Title: STXBP1 (Syntaxin-binding protein 1) in Bos taurus

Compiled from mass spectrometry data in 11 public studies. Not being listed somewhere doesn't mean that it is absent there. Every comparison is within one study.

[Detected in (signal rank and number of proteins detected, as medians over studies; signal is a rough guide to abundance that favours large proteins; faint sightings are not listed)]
cerebral cortex | no. 15 of 1200 (1 study)
arcuate nucleus | no. 75 of 4300 (1 study)
anterior pituitary | no. 350 of 3800 (1 study)
vitreous humor | no. 250 of 1200 (1 study)
kidney | no. 2900 of 5200 (1 study)
myoblasts | no. 2900 of 4800 (1 study)
granulosa cells | no. 2800 of 4100 (1 study)

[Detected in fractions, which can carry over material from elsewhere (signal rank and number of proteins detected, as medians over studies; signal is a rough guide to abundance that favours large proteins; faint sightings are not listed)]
rod outer segments, membranes | no. 33 of 2900 (1 study)
vitreous humor, extracellular vesicles | no. 49 of 970 (1 study)
retinal rod outer segment discs, membranes | no. 92 of 380 (1 study)
uterine fluid, extracellular vesicles | no. 390 of 1600 (2 studies, 330 to 450)